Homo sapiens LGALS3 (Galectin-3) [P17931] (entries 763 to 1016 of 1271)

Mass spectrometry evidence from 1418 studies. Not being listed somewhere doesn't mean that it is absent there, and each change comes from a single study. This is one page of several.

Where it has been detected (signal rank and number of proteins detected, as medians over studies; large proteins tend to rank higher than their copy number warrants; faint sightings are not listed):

* iPSC-derived retinal pigment epithelium  no. 4100 of 7600 (1 study)
* trophectoderm-like cells  no. 4400 of 8600 (1 study)
* pluripotent stem cells  no. 3600 of 5600 (1 study)
* temporal cortex  no. 3500 of 5300 (1 study)
* iPSC-derived midbrain progenitor cells  no. 4100 of 6700 (1 study)
* SK-N-BE(2) cells (Homo sapiens with Human alphaherpesvirus 3)  no. 3700 of 5600 (1 study)
* BE(2)-C cells  no. 4400 of 7400 (1 study)
* UT-7 cells  no. 3900 of 5900 (1 study)
* HAP1 cells  no. 4400 of 7400 (4 studies, 3900 to 4600)
* iPSC-derived endothelial cells  no. 4300 of 6700 (1 study)
* SK-N-BE(2) cells  no. 3900 of 5600 (1 study)
* midbrain organoids  no. 4100 of 6300 (1 study)
* cultured breast cell line  no. 4400 of 6900 (1 study)
* SIG-M5 cells  no. 4100 of 5800 (1 study)
* induced pluripotent stem cells  no. 5000 of 8000 (6 studies, 4400 to 5600)
* OV81.2 cells  no. 4700 of 7200 (1 study)
* OPM-2 cells  no. 5500 of 8100 (1 study)
* iPSC-derived neural cells  no. 5600 of 8300 (1 study)
* mammary xenograft tumor (Homo sapiens with Mus musculus)  no. 5600 of 8100 (1 study)
* NCI-H660 cells  no. 6600 of 9500 (1 study)

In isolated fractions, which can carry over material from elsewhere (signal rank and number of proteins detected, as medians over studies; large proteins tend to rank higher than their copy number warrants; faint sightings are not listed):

* IMR-90 cells, soluble fraction  no. 18 of 7100 (1 study)
* LS1034 cells, culture medium  no. 24 of 5700 (1 study)
* fibroblasts, mitochondria-enriched membranes  no. 33 of 3100 (1 study)
* Caco-2 cells, culture medium  no. 28 of 2100 (2 studies, 25 to 30)
* AGS cells, extracellular vesicles (Homo sapiens with Helicobacter pylori)  no. 29 of 1600 (1 study)
* Caco-2 cells, extracellular vesicles  no. 34 of 1700 (1 study)
* foreskin fibroblasts, cytoplasm  no. 90 of 5900 (1 study)
* pancreatic cancer cell lines, cell surface  no. 72 of 3600 (1 study)
* AGS cells, extracellular vesicles  no. 48 of 1400 (1 study)
* ARPE-19 cells, late endosomes  no. 67 of 2400 (1 study)
* engineered vascular tissue, soluble extract  no. 130 of 8100 (1 study)
* LoVo cells, culture medium  no. 66 of 2100 (1 study)
* N/TERT keratinocytes, cell surface  no. 79 of 2800 (1 study)
* Caco-2 cells, membranes  no. 78 of 2600 (1 study)
* ARPE-19 cells, early endosomes  no. 86 of 2600 (1 study)
* IMR-90 cells, insoluble fraction  no. 140 of 7300 (1 study)
* cancer-associated myofibroblasts, culture medium  no. 58 of 1000 (1 study)
* pancreatic cancer cell lines, nucleus  no. 97 of 2800 (1 study)
* COLO 205 cells, culture medium  no. 91 of 2200 (1 study)
* SW480 cells, culture medium  no. 120 of 3700 (2 studies, 110 to 120)
* monocyte-derived macrophages, culture medium  no. 65 of 930 (1 study)
* iPSC-derived cardiac fibroblast matrix, decellularized extracellular matrix  no. 170 of 5700 (1 study)
* MCF7 cells, nucleus  no. 70 of 980 (1 study)
* salivary pellicle, 3-min pellicle  no. 52 of 470 (1 study)
* dental pulp stem cells, culture medium  no. 120 of 2300 (1 study)
* amniotic fluid, extracellular vesicles  no. 150 of 3400 (3 studies, 43 to 210)
* HT-29 cells, culture medium  no. 120 of 2200 (1 study)
* SW480 cells, extracellular vesicles  no. 110 of 1600 (2 studies, 78 to 140)
* skin, amyloid fibril extract  no. 120 of 1900 (1 study)
* seminal plasma, extracellular vesicles  no. 140 of 2200 (1 study)
* appendix, lysosome-enriched fraction  no. 140 of 2100 (1 study)
* bronchial epithelial cells, mucus  no. 190 of 4000 (1 study)
* MCF7 cells, membrane and organelle fraction  no. 130 of 1800 (1 study)
* nasal epithelial cells, mucus  no. 200 of 4000 (1 study)
* HBEC34-KT cells, culture medium  no. 120 of 1400 (1 study)
* ASC52telo cells, extracellular vesicles  no. 190 of 3700 (1 study)
* engineered vascular tissue, ECM-enriched extract (guanidine)  no. 280 of 7800 (1 study)
* adipocytes, culture medium  no. 130 of 1600 (1 study)
* MIA PaCa-2 cells, membranes  no. 160 of 2300 (1 study)
* mesenchymal stromal cells, extracellular vesicles  no. 150 of 2200 (1 study)
* fibroblasts, mitochondria  no. 160 of 2300 (1 study)
* HT-29 cells, extracellular vesicles  no. 160 of 2300 (1 study)
* lung, soluble fraction  no. 160 of 2300 (1 study)
* NCI-H358 tumoroids, extracellular matrix extract  no. 170 of 2500 (1 study)
* MIA PaCa-2 cells, culture medium  no. 170 of 2500 (3 studies, 130 to 450)
* MIA PaCa-2 cells, soluble fraction  no. 160 of 2000 (1 study)
* lung, insoluble fraction  no. 130 of 1400 (1 study)
* U2OS cells, mitochondrial membranes  no. 220 of 3600 (1 study)
* red blood cells, membrane vesicles  no. 74 of 410 (1 study)
* bone marrow mesenchymal stromal cells, culture medium  no. 160 of 1900 (1 study)
* iPSC-derived astrocytes, extracellular vesicles  no. 230 of 3600 (1 study)
* circulating angiogenic cells, culture medium  no. 130 of 1100 (1 study)
* colorectal cancer organoids, culture medium  no. 240 of 3700 (1 study)
* PC-3 cells, extracellular vesicles  no. 250 of 3600 (1 study)
* LoVo cells, extracellular vesicles  no. 190 of 2000 (1 study)
* MCF7 cells, cytosol  no. 130 of 810 (1 study)
* Capan-2 cells, culture medium  no. 100 of 560 (1 study)
* IGR37 cells, insoluble secretome fraction  no. 91 of 420 (1 study)
* LN-308 cells, culture medium  no. 140 of 1100 (1 study)
* skin, soluble ECM extract  no. 120 of 700 (1 study)
* foreskin fibroblasts, nucleus  no. 300 of 4500 (1 study)
* salivary pellicle, pellicle  no. 94 of 430 (1 study)
* HCT116 cells, membranes  no. 260 of 3100 (2 studies, 220 to 290)
* AsPC-1 cells, culture medium  no. 170 of 1300 (1 study)
* H2228 cells, culture medium  no. 170 of 1300 (1 study)
* saliva, extracellular vesicles  no. 140 of 900 (2 studies)
* BxPC-3 cells, culture medium  no. 250 of 2600 (1 study)
* MDA-MB-231 cells, cytosol  no. 320 of 4200 (1 study)
* SiHa cells, cytoplasm  no. 230 of 2200 (1 study)
* glomerulus, extracellular matrix-enriched fraction  no. 170 of 1100 (1 study)
* stem cells from human exfoliated deciduous teeth, culture medium  no. 240 of 2100 (1 study)
* HCT116 cells, culture medium  no. 250 of 2400 (1 study)
* dermis, salt-extractable matrix  no. 130 of 640 (1 study)
* MCF-7 cells, extracellular vesicles  no. 240 of 2100 (3 studies, 97 to 320)
* red blood cells, membranes  no. 150 of 770 (2 studies, 67 to 230)
* umbilical vein endothelial cells, mitochondria (Homo sapiens with Acinetobacter baumannii)  no. 270 of 2600 (1 study)
* WI-26 fibroblasts, culture medium  no. 240 of 2000 (1 study)
* HCT116 cells, extracellular vesicles  no. 230 of 1800 (1 study)
* iPSC-derived astrocytes, extracellular vesicles (Homo sapiens with JC polyomavirus)  no. 330 of 3600 (1 study)
* pancreatic stellate cells, culture medium  no. 260 of 2100 (1 study)
* endometrial stromal cells, culture medium  no. 140 of 620 (1 study)
* endometrial tumor, extracellular vesicles  no. 180 of 900 (1 study)
* pancreatic cancer cell lines, culture medium  no. 330 of 2900 (2 studies, 320 to 340)
* bronchoalveolar lavage fluid, depleted of abundant proteins  no. 210 of 1200 (2 studies, 120 to 310)
* ascites, extracellular vesicles  no. 340 of 2900 (1 study)
* breast cancer cell lines, culture medium  no. 240 of 1500 (1 study)
* NCI-H358 cells in decellularized lung scaffold, extracellular matrix extract (Homo sapiens with Rattus norvegicus)  no. 350 of 3000 (1 study)
* vascular smooth muscle cells, extracellular vesicles  no. 400 of 3900 (1 study)
* MRC-5 cells, membranes  no. 340 of 2800 (1 study)
* myoblasts, membranes  no. 360 of 3000 (1 study)
* urine, extracellular vesicles  no. 270 of 1700 (7 studies, 130 to 420)
* AMO-1 cells, cell surface  no. 340 of 2600 (3 studies, 260 to 350)
* lung fibroblasts, extracellular matrix  no. 200 of 850 (1 study)
* HaCaT cells, culture medium  no. 200 of 890 (2 studies, 160 to 240)
* colorectal cancer cell lines, culture medium  no. 440 of 4100 (1 study)
* skin, cellular extract  no. 260 of 1500 (1 study)
* aortic valve, core matrisome extract  no. 190 of 740 (1 study)
* aorta, whole extract  no. 320 of 2000 (1 study)
* fibroblasts, cytosol (Homo sapiens with Murine respirovirus)  no. 580 of 5900 (1 study)
* pancreatic stellate cells, cell surface  no. 320 of 1800 (1 study)
* MDA-MB-231 cells, extracellular vesicles  no. 360 of 2100 (1 study)
* fibroblasts, cytosol  no. 610 of 6100 (1 study)
* COLO 205 cells, extracellular vesicles  no. 370 of 2100 (1 study)
* stomach, ultrafiltrate below 10 kDa  no. 340 of 1700 (1 study)
* H3255 cells, culture medium  no. 240 of 840 (1 study)
* HCC4011 cells, culture medium  no. 240 of 850 (1 study)
* HCC4006 cells, culture medium  no. 240 of 850 (1 study)
* lung, extracellular vesicles  no. 370 of 1800 (1 study)
* pancreatic ductal adenocarcinoma cells, secretome  no. 480 of 3100 (1 study)
* fibroblasts, organelles  no. 720 of 6700 (1 study)
* aorta, heparin cation exchange peak  no. 390 of 1900 (1 study)
* breast adipose tissue, extracellular vesicles  no. 440 of 2300 (1 study)
* iPSC-derived astrocytes, culture medium  no. 520 of 3100 (1 study)
* PANC-1 cells, culture medium  no. 370 of 1600 (3 studies, 280 to 460)
* PANC-1 cells, extracellular vesicles  no. 470 of 2500 (1 study)
* HCT116 cells, cytoplasm  no. 510 of 3000 (2 studies, 350 to 660)
* cancer-associated fibroblasts, culture medium  no. 620 of 4100 (1 study)
* myotubes, culture medium  no. 480 of 2500 (1 study)
* Huh7 cells, culture medium  no. 370 of 1400 (1 study)
* DiFi cells, extracellular nanoparticles  no. 360 of 1300 (1 study)
* A549 cells, late endosomes (Homo sapiens with Influenza A virus)  no. 870 of 7200 (1 study)
* MDA-MB-231 cells, membranes  no. 680 of 4300 (1 study)
* IMR-90 cells, lysosomes  no. 380 of 1300 (1 study)
* BJ fibroblasts, protein aggregates  no. 400 of 1500 (1 study)
* PNT2 cells, membranes  no. 580 of 3000 (1 study)
* HCT116 cells, nucleus  no. 680 of 4100 (2 studies, 540 to 810)
* MDA-MB-231 cells, culture medium  no. 560 of 2700 (3 studies, 480 to 750)
* angular gyrus, sarkosyl-insoluble fraction  no. 930 of 7500 (1 study)
* fibroblasts, organelles (Homo sapiens with Murine respirovirus)  no. 910 of 6700 (1 study)
* frontal cortex, aggregate-depleted supernatant  no. 440 of 1500 (1 study)
* glomerulus, cellular fraction  no. 540 of 2300 (1 study)
* HCT116 cells, mitochondria  no. 600 of 2700 (1 study)
* HNSCC cell lines, culture medium  no. 640 of 3000 (1 study)
* blood plasma, depleted of abundant proteins  no. 470 of 1600 (1 study)
* HEK293 cells, mitochondria  no. 900 of 5600 (2 studies, 880 to 920)
* MDA-MB-468 cells, culture medium  no. 600 of 2400 (1 study)
* glioblastoma cells, culture medium  no. 600 of 2400 (1 study)
* glioblastoma cells, mitochondria-associated membranes  no. 1100 of 7500 (1 study)
* lung cancer cell lines, culture medium  no. 850 of 4100 (1 study)
* spinal cord, synaptoneurosomes  no. 1000 of 5500 (1 study)
* U2OS cells, mitochondria-enriched membranes  no. 910 of 3900 (1 study)
* white matter, extracellular vesicles  no. 870 of 3500 (1 study)
* metastatic melanoma tissue, extracellular vesicles  no. 1200 of 6000 (1 study)
* hippocampus, lysis buffer extract  no. 1000 of 4300 (1 study)
* HUVEC, culture medium  no. 920 of 3100 (1 study)
* retina, RIPA buffer extract  no. 1100 of 4600 (1 study)
* HEK293 cells, soluble fraction  no. 1100 of 4300 (1 study)
* A549 cells, early endosomes (Homo sapiens with Influenza A virus)  no. 1500 of 7400 (1 study)
* fibroblasts, nucleus  no. 1400 of 6600 (1 study)
* neuroblastoma xenograft, plasma membrane  no. 1200 of 4300 (1 study)
* hippocampus, RIPA buffer extract  no. 1200 of 4200 (1 study)
* cerebral cortex, microvessels  no. 1500 of 6100 (1 study)
* fibroblasts, nucleus (Homo sapiens with Murine respirovirus)  no. 1700 of 6600 (1 study)

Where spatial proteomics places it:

* plasma membrane  MRC-5 cells, fibroblasts, HFFF2 cells, U2OS cells, CFBE41o- cells, A549 cells
* cytosol  NCI-H1568 cells, SGBS adipocytes, SGBS preadipocytes, iPSC-CMs

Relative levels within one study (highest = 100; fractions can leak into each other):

* large intestine cancer cell lines 100, skin cancer cell lines 99, pancreas cancer cell lines 56, central nervous system cancer cell lines 43, down to prostate cancer cell lines 10
* hCMEC/D3 cells plasma membrane 100, hCMEC/D3 cells crude membranes 56, HBMEC/ciB cells plasma membrane 14, HBMEC/ciB cells crude membranes 8
* MCF7 cells 100, HCC70 cells 58, HCC1937 cells 42, HCC1954 cells 35, down to LCC2 cells 18
* MCF7 cells 100, HCC38 cells 60, HCC1143 cells 56, SUM149PT cells 53, down to CAL-51 cells 34
* HCC1937 cells 100, SUM185PE cells 83, MDA-MB-231 cells 78, BT-549 cells 67, down to HCC2157 cells 33
* Kupffer cells 100, liver sinusoidal endothelial cells 69, hepatic stellate cells 69, hepatocytes 1
* foreskin fibroblasts 100, induced pluripotent stem cells 8, embryoid bodies 8
* HT-29 cells 100, RKO cells 10, induced pluripotent stem cells 8
* foreskin fibroblasts 100, embryoid bodies 18, embryonic stem cells 14
* foreskin fibroblasts 100, embryoid bodies 52, embryonic stem cells 16
* A-498 cells 100, Caki-2 cells 84, ACHN cells 41, Caki-1 cells 26, down to ECRF24 cells 18
* epidermis 100, dermis 100, stratum corneum 32, subcutis 26
* ML-2 cells 100, SD-1 cells 76, U-937 cells 74, MOLM-13 cells 53, down to EOL-1 cells 7
* SH-4 cells 100, SK-MEL-1 cells 96, SK-MEL-3 cells 89, G-361 cells 81, down to A375 cells 11
* KYSE-270 cells 100, SU.86.86 cells 94, COR-L24 cells 1
* AsPC-1 cells 100, MIA PaCa-2 cells 59, PL45 cells 44, Hs 766T cells 11
* foreskin fibroblasts 100, 2102Ep cells 7
* Caco-2 cells membranes 100, PNT2 cells membranes 19
* NUGC cells 100, MKN cells 46, HFE cells 39
* fractions of trophectoderm stem cells: whole 100, extracellular vesicles 96, nanovesicles 43
* CAL-33 cells 100, Jurkat cells 48, SK-N-AS cells 48, HEK293T cells 5
* RPE1 cells 100, HCT116 cells 82, U2OS cells 51, HEK293T cells 7
* HuH-6 cells 100, SNU-387 cells 94, Huh7 cells 40, PLC/PRF/5 cells 34, down to HLF cells 1
* MCF7 cells 100, SK-MEL-2 cells 78, NCI-H1975 cells 23, A431 cells 9, down to K562 cells 1
* U266 cells extracellular vesicles 100
* pancreatic cancer cell lines culture medium 100, colorectal cancer cell lines culture medium 88, cancer-associated fibroblasts culture medium 70, lung cancer cell lines culture medium 47
* Panc 10.05 cells 100, HPAC cells 95, AsPC-1 cells 83, SW1990 cells 47, down to PANC-1 cells 27
* GAMG cells 100, MCF7 cells 88, A549 cells 41, U2OS cells 33, down to K562 cells 1
* Huh-6 cells 100, SNU-387 cells 93, Huh7 cells 40, PLC/PRF/5 cells 34, down to HLF cells 1
* NCI-H1437 cells culture medium 100, NCI-H1975 cells culture medium 28, NCI-H23 cells culture medium 7
* GIN31 cells 100, astrocytes 65, GIN8 cells 46, GIN28 cells 27
* NIH:OVCAR-3 cells 100, CaOV3 cells 77, SK-OV-3 cells 54, OVSAHO cells 17, down to KURAMOCHI cells 11
* gastric tumor stroma 100, gastric tumor tissue 81, gastric tumor tissue immune cells 36
* fractions of aorta: whole extract 100, heparin cation exchange peak 64, anion exchange late peak 6
* fractions of MDA-MB-231 cells: large extracellular vesicles 100, blebbisomes 76, motile vesicles 74, small extracellular vesicles 47

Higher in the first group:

* human 1BR3-hTERT immortalized fibroblasts | 6 Gy irradiation (48 h) vs untreated, in PBRM1 knockout cells | 1.7x (n=2)
* human A375 melanoma cells | vemurafenib (24 h) vs untreated | 1.6x (n=3)
* human A375 melanoma cells | CR-1-31-B (10 nM, 36 h) vs DMSO | 1.9x (n=4)
* BRAF-inhibitor-resistant human A375R melanoma cells selected with PLX4032 | CR-1-31-B (10 nM, 36 h) vs DMSO | 1.7x (n=4)
* human A549 lung carcinoma cells (lysate) | actinomycin D + nutlin-3a vs untreated | 2x (n=3)
* human A549-ACE2 cells | SARS-CoV-2 infection (24 h) vs mock | 1.7x (n=4)
* human acute myeloid leukaemia cells | TGS1 knockdown vs control shRNA | 1.5x (n=3)
* primary human brain astrocytes cultured from healthy cortical tissue | SARS-CoV-2 infection vs mock | 1.4x (n=3)
* primary B cells isolated from human peripheral blood and cultured | EBV infection (2 days) vs uninfected | 1.7x (n=3)
* primary B cells isolated from human peripheral blood and cultured | EBV infection (4 days) vs uninfected | 1.4x (n=3)
* primary B cells isolated from human peripheral blood and cultured | EBV infection (7 days) vs uninfected | 2.1x (n=3)
* primary B cells isolated from human peripheral blood and cultured | EBV infection (14 days) vs uninfected | 5.3x (n=3)
* primary B cells isolated from human peripheral blood and cultured | EBV infection (28 days) vs uninfected | 7.9x (n=3)
* blood plasma fractions of elderly patients after depletion of abundant proteins | activated platelet-rich plasma vs platelet-poor plasma | 2.2x (n=32)
* brain tissue from human donors | c9+FTLD-TDP vs healthy control | 1.5x (n=10)
* human C3A hepatocellular carcinoma cells | 3D culture vs 2D culture | 2x (n=3)
* human Calu-3 cells | SARS-CoV-2 infection (24 h) vs mock | 2.2x (n=3)
* engineered cardiac microtissues from human embryonic stem cell-derived cardiomyocytes and fibroblasts | hESC-macrophage engraftment vs no macrophages, day 3 | 4.1x (n=7)
* engineered cardiac microtissues from human embryonic stem cell-derived cardiomyocytes and fibroblasts | hESC-macrophage engraftment vs no macrophages, day 14 | 5.5x (n=9)
* primary chronic lymphocytic leukemia B cells from peripheral blood of patients, cultured ex vivo | 24 h after BCR stimulation vs before stimulation | quantified only in 24 h (n=6)
* primary chronic lymphocytic leukemia B cells from peripheral blood of patients, cultured ex vivo | 48 h after BCR stimulation vs before stimulation | quantified only in 48 h (n=6)
* primary chronic lymphocytic leukemia B cells from peripheral blood of patients, cultured ex vivo | 96 h after BCR stimulation vs before stimulation | quantified only in 96 h (n=6)
* differentiated epithelial cells of human colon organoids grown in vitro vs stem cells of human colon organoids grown in vitro | differentiated cells vs stem cells | 2.6x (n=3)
* goblet cells of human colon organoids grown in vitro vs stem cells of human colon organoids grown in vitro | goblet cells vs stem cells | 1.6x (n=3)
* 10-week cortical organoids differentiated from human induced pluripotent stem cells vs human induced pluripotent stem cells (UCLiOO017-A-1 line) | cortical organoids (IDMA medium) vs undifferentiated iPSCs | 3.3x (n=3)
* cultured human cancer cells carrying mutant p53 R273H | p62 knockdown vs control shRNA | 2.2x (n=2)
* cultured human cancer cells carrying mutant p53 R273H | p53 and p62 double knockdown vs control shRNA | 2.4x (n=2)
* normal human dermal fibroblasts cultured in vitro | conversion into adipocyte-like cells vs non-converted fibroblasts | 1.7x (n=6)
* embryoid bodies differentiated from human HS980 embryonic stem cells vs human HS980 embryonic stem cells | embryoid body differentiation vs undifferentiated stem cells | 3.2x (n=3)
* FACS-sorted erythroid cells from in vitro differentiation of human CD34+ hematopoietic stem and progenitor cells | late basophilic stage vs proerythroblast/early basophilic stage | 1.8x (n=4)
* FACS-sorted erythroid cells from in vitro differentiation of human CD34+ hematopoietic stem and progenitor cells | polychromatophilic stage vs late basophilic stage | 1.9x (n=4)
* FACS-sorted erythroid cells from in vitro differentiation of human CD34+ hematopoietic stem and progenitor cells | orthochromatic stage vs polychromatophilic stage | 1.7x (n=4)
* esophageal biopsies from humans | Barrett's esophagus vs normal esophagus | 1.7x (n=5)
* microdissected parenchymal regions of pancreas from pancreatic ductal adenocarcinoma patients | neoplastic parenchyma vs histologically healthy acinar parenchyma | 3.3x (n=9)
* human GSC456 glioblastoma stem cells | YRDC knockdown vs control knockdown, both in high threonine medium | 2.3x (n=4)
* human H1944 lung adenocarcinoma cells grown after hormone deprivation | hydrocortisone (2.75 µM, 48 h) vs vehicle | 1.6x (n=3)
* human HaCaT keratinocyte cell line | conditioned medium from UVA-irradiated NHEK vs from non-irradiated NHEK | 1.6x (n=7)
* human Hap1 cells | chloroquine vs untreated | 1.9x (n=2)
* human HCC827 lung adenocarcinoma cells | gefitinib-resistant HCC827/GR vs parental HCC827 | 2.1x (n=3)
* human HCT116 colorectal cancer cells | CSC-enriched spheroids in serum-free 3D culture vs adherent parental cells in serum-containing medium | 2.1x (n=3)
* human HEK293 cells | MRPS27 knockout vs wild type | 4x (n=4)
* human HEK293 cells | MRPS31 knockout vs wild type | 4x (n=4)
* human HEK293T cells | chronic heat stress 39 °C for 4 days vs 37 °C, Hsp90β knockout | 2.4x (n=3)
* CD34-positive hematopoietic stem cells from mobilized peripheral blood of healthy donors, expanded in vitro | 14 days on 2D polystyrene vs day 0 | 3.8x (n=4)